== mdt-4 – Mediator of RNA polymerase II transcription subunit 4 in Caenorhabditis elegans ==

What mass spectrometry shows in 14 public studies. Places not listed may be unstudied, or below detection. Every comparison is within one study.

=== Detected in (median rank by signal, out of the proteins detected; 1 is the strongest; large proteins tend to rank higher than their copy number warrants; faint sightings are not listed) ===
- whole organism — #2400 of 4800 (4 studies, 2100 to 2800)
- young adult — #3200 of 5200 (2 studies, 2600 to 3800)
- whole body — #3300 of 5100 (3 studies, 1000 to 4100)
- whole animal — #3600 of 5500 (2 studies, 3400 to 3900)
- L4 larva — #3900 of 6000 (1 study)

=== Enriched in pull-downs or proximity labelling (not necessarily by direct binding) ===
- streptavidin pull-downs from L4-stage Caenorhabditis elegans worms grown on OP50 with biotin at 25 C; MSTR-1::TurboID pull-down vs wild-type N2 (no TurboID): quantified only in MSTR-1 TurboID (n=3)
- streptavidin pull-downs of biotinylated proteins from whole Caenorhabditis elegans animals; DAF-16::TurboID pull-down vs control line pull-down, wild-type background: 180x (n=3)
- streptavidin pull-downs of biotinylated proteins from whole Caenorhabditis elegans animals; DAF-16::TurboID pull-down in daf-2(e1370) vs control line pull-down: 160x (n=3)